Gill proteins in Alaskan brackish-water versus Californian marine threespine sticklebacks

Gills were taken from wild-caught threespine sticklebacks (Gasterosteus aculeatus) from two fully plated populations: a brackish-water, anadromous population in Westchester Lagoon, Alaska, and a resident marine population in Bodega Harbor, California. Proteins were measured by data-dependent LC-MS/MS with spectral counting. The populations differ in latitude, temperature and salinity as well as in ancestry, so differences may reflect local adaptation, acclimation to the habitat, or both.

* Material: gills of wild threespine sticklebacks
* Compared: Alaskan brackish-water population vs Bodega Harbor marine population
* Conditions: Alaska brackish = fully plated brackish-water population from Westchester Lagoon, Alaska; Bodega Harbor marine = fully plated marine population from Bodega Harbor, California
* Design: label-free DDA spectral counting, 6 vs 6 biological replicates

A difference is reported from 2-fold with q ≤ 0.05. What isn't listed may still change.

Of 1619 proteins tested, 4 were higher and 4 lower in “Alaska brackish” than in “Bodega Harbor marine”.

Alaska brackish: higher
id	protein name	fold change
G3PVY9	40S ribosomal protein S8	6.5×
G3NLZ3	Protein-arginine deiminase type-2	4.2×
G3NJ11	60S ribosomal protein L6	3.7×

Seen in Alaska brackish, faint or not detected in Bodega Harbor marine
gene or accession	name	replicates detected
G3PNS1	60S ribosomal protein L3	6/6

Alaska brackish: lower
gene or accession	description	fold change
G3P8F3	Cytochrome c oxidase subunit 6B	8×
G3NBY3	Neuroblast differentiation-associated protein AHNAK	7.7×
G3QB97	High mobility group protein B1	5.8×
G3N832	Succinate dehydrogenase [ubiquinone] iron-sulfur subunit, mitochondrial	4.1×

Several ribosomal proteins (S8, L6, L3) are higher in the Alaskan fish, while the mitochondrial respiratory proteins cytochrome c oxidase subunit 6B and the succinate dehydrogenase iron-sulfur subunit are lower. Because these are wild-caught fish from different habitats, the comparison cannot separate genetic from environmental causes.